## Transthyretin-like protein 33 (ttr-33), Caenorhabditis elegans [Q8I7H9]

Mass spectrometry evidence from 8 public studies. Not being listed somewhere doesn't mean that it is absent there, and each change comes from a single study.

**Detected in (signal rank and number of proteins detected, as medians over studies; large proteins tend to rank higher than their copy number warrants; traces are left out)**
  adult worm; rank 910 of 1900 (1 study)
  L4 larva; rank 2800 of 6000 (1 study)
  whole body; rank 3200 of 5700 (2 studies, 2700 to 3700)
  whole animal; rank 3700 of 6000 (1 study)

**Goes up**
  single whole adult Caenorhabditis elegans worms; adult day 10 vs adult day 1: quantified only in Day 10 (n=10)
  single whole adult Caenorhabditis elegans worms; adult day 5 vs adult day 1: quantified only in Day 5 (n=11)
  single whole adult Caenorhabditis elegans worms; adult day 10 vs adult day 5: 2.1× (n=10)
  whole adult C. elegans worms; day 5 vs day 1 of adulthood, wild type: 2.3× (n=4)
  whole adult Caenorhabditis elegans worms fed E. coli HT115; adult day 12 vs adult day 2, both control RNAi: 2× (n=5)
  whole 4-day-old adult Caenorhabditis elegans EG1285 unc-47p::GFP GABAergic reporter worms; 200 µg/mL silica nanoparticles vs water mock control: 1.6× (n=6)